== OmpA family protein (PP_1122) in Pseudomonas putida ==

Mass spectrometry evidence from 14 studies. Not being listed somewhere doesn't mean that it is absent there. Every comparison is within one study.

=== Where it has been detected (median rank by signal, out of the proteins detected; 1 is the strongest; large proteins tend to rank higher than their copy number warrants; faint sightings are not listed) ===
  cultured cells: #1100 of 2100 (11 studies, middle half 950 to 1200)

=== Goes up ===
  2 g/L isoprenol vs glucose — Pseudomonas putida KT2440 wild-type cells carrying plasmid pTE518 — 1.7x (n=2)
  48 h vs 8 h in deepwell plates — Pseudomonas putida KT2440 engineered strain 2595 — 1.5x (n=3)

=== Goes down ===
  gacA deletion vs parent strain — engineered Pseudomonas putida KT2440 strain 2162 cells — 2.3x (n=4)
  L-malate added to D-alanine vs D-alanine alone — engineered Pseudomonas putida KT2440 strain grown in M9 minimal medium — 4.9x (n=3)
  isoprenol vs no isoprenol — Pseudomonas putida KT2440 strain HGL0640 cultured in M9 glucose medium — quantified only in 0640 no isoprenol (n=3)
  CRISPRi PP_0812+PP_0813 vs control strain — Pseudomonas putida KT2440 CRISPRi strains engineered for isoprenol production — 3.5x (n=3)
  acetate-evolved clone vs parental strain, both grown in 100 mM acetate — genome-reduced Pseudomonas putida KT2440 SEM1.4 cells grown on acetate minimal medium — 3.5x (n=4)